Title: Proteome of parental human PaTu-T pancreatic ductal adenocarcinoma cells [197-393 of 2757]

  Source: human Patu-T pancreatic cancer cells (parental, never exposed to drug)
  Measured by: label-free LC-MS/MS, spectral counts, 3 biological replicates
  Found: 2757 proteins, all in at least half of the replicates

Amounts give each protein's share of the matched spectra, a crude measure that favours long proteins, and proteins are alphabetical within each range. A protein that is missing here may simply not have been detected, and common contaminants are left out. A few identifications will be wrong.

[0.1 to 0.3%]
Gene	Accession	Protein
CTTN	Q14247	Src substrate cortactin
DDX5	P17844	Probable ATP-dependent RNA helicase DDX5
EEA1	Q15075	Early endosome antigen 1
IGF2R	P11717	Cation-independent mannose-6-phosphate receptor
MARS1	P56192	Methionine--tRNA ligase, cytoplasmic
RANBP2	P49792	E3 SUMO-protein ligase RanBP2
RPLP2	P05387	Large ribosomal subunit protein P2

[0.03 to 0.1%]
Gene	Accession	Protein name
ABCF1	Q8NE71	ATP-binding cassette sub-family F member 1
ACAA2	P42765	3-ketoacyl-CoA thiolase, mitochondrial
ACAT1	P24752	Acetyl-CoA acetyltransferase, mitochondrial
ACSL4	O60488	Long-chain-fatty-acid--CoA ligase 4
AHCY	P23526	Adenosylhomocysteinase
AHNAK2	Q8IVF2	Protein AHNAK2
AIMP1	Q12904	Aminoacyl tRNA synthase complex-interacting multifunctional protein 1
AKAP12	Q02952	A-kinase anchor protein 12
ALDH7A1	P49419	Alpha-aminoadipic semialdehyde dehydrogenase
ALDOC	P09972	Fructose-bisphosphate aldolase C
ANXA5	P08758	Annexin A5
AP2B1	P63010	AP-2 complex subunit beta
BTF3	P20290	Transcription factor BTF3
C1QBP	Q07021	Complement component 1 Q subcomponent-binding protein, mitochondrial
CACYBP	Q9HB71	Calcyclin-binding protein
CAND1	Q86VP6	Cullin-associated NEDD8-dissociated protein 1
CANX	P27824	Calnexin
CAP1	Q01518	Adenylyl cyclase-associated protein 1
CAPRIN1	Q14444	Caprin-1
CARS1	P49589	Cysteine--tRNA ligase, cytoplasmic
CAST	P20810	Calpastatin
CCAR2	Q8N163	Cell cycle and apoptosis regulator protein 2
CDK1	P06493	Cyclin-dependent kinase 1
CDV3	Q9UKY7	Protein CDV3 homolog
CHD4	Q14839	Chromodomain-helicase-DNA-binding protein 4
CKAP4	Q07065	Cytoskeleton-associated protein 4
CLIC4	Q9Y696	Chloride intracellular channel protein 4
COPB1	P53618	Coatomer subunit beta
COPB2	P35606	Coatomer subunit beta'
COPG1	Q9Y678	Coatomer subunit gamma-1
CPNE3	O75131	Copine-3
CSDE1	O75534	Cold shock domain-containing protein E1
CTNNA1	P35221	Catenin alpha-1
CTPS1	P17812	CTP synthase 1
CTSD	P07339	Cathepsin D
DARS1	P14868	Aspartate--tRNA ligase, cytoplasmic
DBN1	Q16643	Drebrin
DDX1	Q92499	ATP-dependent RNA helicase DDX1
DDX17	Q92841	Probable ATP-dependent RNA helicase DDX17
DDX18	Q9NVP1	ATP-dependent RNA helicase DDX18
DDX39B	Q13838	Spliceosome RNA helicase DDX39B
DHX15	O43143	ATP-dependent RNA helicase DHX15
DNAJA1	P31689	DnaJ homolog subfamily A member 1
DNAJA2	O60884	DnaJ homolog subfamily A member 2
DNM1L	O00429	Dynamin-1-like protein
DNM2	P50570	Dynamin-2
DSP	P15924	Desmoplakin
DYSF	O75923	Dysferlin
EFTUD2	Q15029	116 kDa U5 small nuclear ribonucleoprotein component
EGFR	P00533	Epidermal growth factor receptor
EIF2S1	P05198	Eukaryotic translation initiation factor 2 subunit 1
EIF2S2	P20042	Eukaryotic translation initiation factor 2 subunit 2
EIF2S3	P41091	Eukaryotic translation initiation factor 2 subunit 3
EIF3C	Q99613	Eukaryotic translation initiation factor 3 subunit C
EIF3D	O15371	Eukaryotic translation initiation factor 3 subunit D
EIF3E	P60228	Eukaryotic translation initiation factor 3 subunit E
EIF3L	Q9Y262	Eukaryotic translation initiation factor 3 subunit L
EIF4G2	P78344	Eukaryotic translation initiation factor 4 gamma 2
EIF5B	O60841	Eukaryotic translation initiation factor 5B
ESD	P10768	S-formylglutathione hydrolase
ESYT1	Q9BSJ8	Extended synaptotagmin-1
ETF1	P62495	Eukaryotic peptide chain release factor subunit 1
EZR	P15311	Ezrin
FH	P07954	Fumarate hydratase, mitochondrial
FKBP4	Q02790	Peptidyl-prolyl cis-trans isomerase FKBP4
FLII	Q13045	Protein flightless-1 homolog
FSCN1	Q16658	Fascin
FUS	P35637	RNA-binding protein FUS
GARS1	P41250	Glycine--tRNA ligase
GLRX3	O76003	Glutaredoxin-3
GLUD1	P00367	Glutamate dehydrogenase 1, mitochondrial
GMPS	P49915	GMP synthase [glutamine-hydrolyzing]
GOT1	P17174	Aspartate aminotransferase, cytoplasmic
GOT2	P00505	Aspartate aminotransferase, mitochondrial
HCFC1	P51610	Host cell factor 1
HDGF	P51858	Hepatoma-derived growth factor
HK1	P19367	Hexokinase-1
HMGCS1	Q01581	Hydroxymethylglutaryl-CoA synthase, cytoplasmic
HMOX1	P09601	Heme oxygenase 1
HNRNPA3	P51991	Heterogeneous nuclear ribonucleoprotein A3
HNRNPC	P07910	Heterogeneous nuclear ribonucleoproteins C1/C2
HNRNPF	P52597	Heterogeneous nuclear ribonucleoprotein F
HNRNPUL2	Q1KMD3	Heterogeneous nuclear ribonucleoprotein U-like protein 2
HSD17B4	P51659	Peroxisomal multifunctional enzyme type 2
HSPA4L	O95757	Heat shock 70 kDa protein 4L
HUWE1	Q7Z6Z7	E3 ubiquitin-protein ligase HUWE1
IMMT	Q16891	MICOS complex subunit MIC60
ITGB1	P05556	Integrin beta-1
KPNA2	P52292	Importin subunit alpha-1
KTN1	Q86UP2	Kinectin
LAP3	P28838	Cytosol aminopeptidase
LARP1	Q6PKG0	La-related protein 1
LIMA1	Q9UHB6	LIM domain and actin-binding protein 1
LMNB1	P20700	Lamin-B1
LTA4H	P09960	Leukotriene A-4 hydrolase
MATR3	P43243	Matrin-3
MCM4	P33991	DNA replication licensing factor MCM4
MCM5	P33992	DNA replication licensing factor MCM5
MCM6	Q14566	DNA replication licensing factor MCM6
MCM7	P33993	DNA replication licensing factor MCM7
MDC1	Q14676	Mediator of DNA damage checkpoint protein 1
MDH2	P40926	Malate dehydrogenase, mitochondrial
MT2A	P02795	Metallothionein-2
MTDH	Q86UE4	Protein LYRIC
NARS1	O43776	Asparagine--tRNA ligase, cytoplasmic
NCAPD2	Q15021	Condensin complex subunit 1
NCAPG	Q9BPX3	Condensin complex subunit 3
NME2	P22392	Nucleoside diphosphate kinase B
NOP56	O00567	Nucleolar protein 56
NOP58	Q9Y2X3	Nucleolar protein 58
NSFL1C	Q9UNZ2	NSFL1 cofactor p47
NT5E	P21589	5'-nucleotidase
NUP153	P49790	Nuclear pore complex protein Nup153
NUP155	O75694	Nuclear pore complex protein Nup155
NUP93	Q8N1F7	Nuclear pore complex protein Nup93
OAT	P04181	Ornithine aminotransferase, mitochondrial
P4HB	P07237	Protein disulfide-isomerase
PAK2	Q13177	Serine/threonine-protein kinase PAK 2
PARK7	Q99497	Parkinson disease protein 7
PCNA	P12004	Proliferating cell nuclear antigen
PDCD6IP	Q8WUM4	Programmed cell death 6-interacting protein
PDIA6	Q15084	Protein disulfide-isomerase A6
PDLIM1	O00151	PDZ and LIM domain protein 1
PDS5A	Q29RF7	Sister chromatid cohesion protein PDS5 homolog A
PEBP1	P30086	Phosphatidylethanolamine-binding protein 1
PFAS	O15067	Phosphoribosylformylglycinamidine synthase
PGAM1	P18669	Phosphoglycerate mutase 1
PPM1G	O15355	Protein phosphatase 1G
PPP2R1A	P30153	Serine/threonine-protein phosphatase 2A 65 kDa regulatory subunit A alpha isoform
PRDX6	P30041	Peroxiredoxin-6
PRKCSH	P14314	Glucosidase 2 subunit beta
PRMT1	Q99873	Protein arginine N-methyltransferase 1
PRRC2C	Q9Y520	Protein PRRC2C
PSMC1	P62191	26S proteasome regulatory subunit 4
PSMC2	P35998	26S proteasome regulatory subunit 7
PSMC3	P17980	26S proteasome regulatory subunit 6A
PSMC5	P62195	26S proteasome regulatory subunit 8
PSMC6	P62333	26S proteasome regulatory subunit 10B
PSMD11	O00231	26S proteasome non-ATPase regulatory subunit 11
PSMD3	O43242	26S proteasome non-ATPase regulatory subunit 3
QARS1	P47897	Glutamine--tRNA ligase
RAN	P62826	GTP-binding nuclear protein Ran
RARS1	P54136	Arginine--tRNA ligase, cytoplasmic
RCC1	P18754	Regulator of chromosome condensation
RNH1	P13489	Ribonuclease inhibitor
RNPEP	Q9H4A4	Aminopeptidase B
RPL6	Q02878	Large ribosomal subunit protein eL6
RPL7A	P62424	Large ribosomal subunit protein eL8
RPL9	P32969	Large ribosomal subunit protein uL6
RPLP0	P05388	Large ribosomal subunit protein uL10
RPN1	P04843	Dolichyl-diphosphooligosaccharide--protein glycosyltransferase subunit 1
RPN2	P04844	Dolichyl-diphosphooligosaccharide--protein glycosyltransferase subunit 2
RPS17	P08708	Small ribosomal subunit protein eS17
RPS2	P15880	Small ribosomal subunit protein uS5
RPS3	P23396	Small ribosomal subunit protein uS3
RPS4X	P62701	Small ribosomal subunit protein eS4, X isoform
RPS8	P62241	Small ribosomal subunit protein eS8
RRM1	P23921	Ribonucleoside-diphosphate reductase large subunit
RTN4	Q9NQC3	Reticulon-4
RUVBL1	Q9Y265	RuvB-like 1
RUVBL2	Q9Y230	RuvB-like 2
SAFB	Q15424	Scaffold attachment factor B1
SEPTIN9	Q9UHD8	Septin-9
SF3A1	Q15459	Splicing factor 3A subunit 1
SF3B2	Q13435	Splicing factor 3B subunit 2
SFPQ	P23246	Splicing factor, proline- and glutamine-rich
SHMT2	P34897	Serine hydroxymethyltransferase, mitochondrial
SLC25A5	P05141	ADP/ATP translocase 2
SLC3A2	P08195	Amino acid transporter heavy chain SLC3A2
SMC3	Q9UQE7	Structural maintenance of chromosomes protein 3
SSB	P05455	Lupus La protein
SSRP1	Q08945	FACT complex subunit SSRP1
STRAP	Q9Y3F4	Serine-threonine kinase receptor-associated protein
TAGLN2	P37802	Transgelin-2
TNPO1	Q92973	Transportin-1
TOMM70	O94826	Mitochondrial import receptor subunit TOM70
TOP2A	P11388	DNA topoisomerase 2-alpha
TPD52L2	O43399	Tumor protein D54
TPP2	P29144	Tripeptidyl-peptidase 2
TRAP1	Q12931	Heat shock protein 75 kDa, mitochondrial
U2AF2	P26368	Splicing factor U2AF 65 kDa subunit
UBA2	Q9UBT2	SUMO-activating enzyme subunit 2
UBQLN1	Q9UMX0	Ubiquilin-1
UQCRC1	P31930	Cytochrome b-c1 complex subunit 1, mitochondrial
USO1	O60763	General vesicular transport factor p115
USP14	P54578	Ubiquitin carboxyl-terminal hydrolase 14
UTRN	P46939	Utrophin
VPS35	Q96QK1	Vacuolar protein sorting-associated protein 35
YWHAQ	P27348	14-3-3 protein theta
YWHAZ	P63104	14-3-3 protein zeta/delta